Leucyl-Leucine

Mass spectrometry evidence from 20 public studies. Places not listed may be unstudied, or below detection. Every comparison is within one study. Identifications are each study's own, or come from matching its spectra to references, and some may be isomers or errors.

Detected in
blood serum (Homo sapiens) | 6 studies
blood plasma (Homo sapiens) | 2 studies
mother bulb (Corydalis yanhusuo) | 1 study
son bulb (Corydalis yanhusuo) | 1 study
larva (Danio rerio) | 1 study
fruit (Eriobotrya japonica) | 1 study
HOG cells (Homo sapiens) | 1 study
A549 cells (Homo sapiens) | 1 study
A549 cells (Homo sapiens with Rickettsia parkeri) | 1 study
urine (Homo sapiens) | 1 study
feces (Mus musculus) | 1 study
gonad (Palaemon serratus) | 1 study
hepatopancreas (Palaemon serratus) | 1 study
urine (Rattus norvegicus) | 1 study
adult female worms (Schistosoma mansoni) | 1 study
feces (microbial community with Homo sapiens) | 1 study

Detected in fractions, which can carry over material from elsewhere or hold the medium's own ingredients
cultured cells, culture medium (Eggerthella lenta) | 1 study

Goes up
culture supernatant of Pseudomonas aeruginosa CW41 in a hollow-fiber infection model; ceftolozane/tazobactam 4.5 g/day vs untreated, at 47 h: 1.6× (n=3)
culture supernatant of Pseudomonas aeruginosa CW41 in a hollow-fiber infection model; ceftolozane/tazobactam 9 g/day vs untreated, at 47 h: 1.7× (n=3)
culture supernatant of Pseudomonas aeruginosa CW41 in a hollow-fiber infection model; ceftolozane/tazobactam 9 g/day vs untreated, at 143 h: 2.8× (n=3)
microdissected lung airways of adult female BALB/c mice; house dust mite sensitization vs saline, filtered air: 3.4× (n=8)

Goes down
feces of female C57BL/6J mice bearing subcutaneous tumors; high-cellulose purified diet vs low-fiber purified diet, both with anti-PD-1: 7.6× (n=6)
feces of female C57BL/6J mice bearing subcutaneous tumors; high-cellulose purified diet with 1.9% inulin vs low-fiber purified diet, both with anti-PD-1: 4.9× (n=6)
feces of female C57BL/6J mice bearing subcutaneous tumors; high-cellulose purified diet with 8% inulin vs low-fiber purified diet, both with anti-PD-1: 3.6× (n=6)
gonads of adult male Palaemon serratus prawns vs gonads of adult female Palaemon serratus prawns; male vs female gonads: 5.3× (n=10)
whole 7-day-old zebrafish larvae; ndufs2-/- vs wild type: 3.9× (n=3)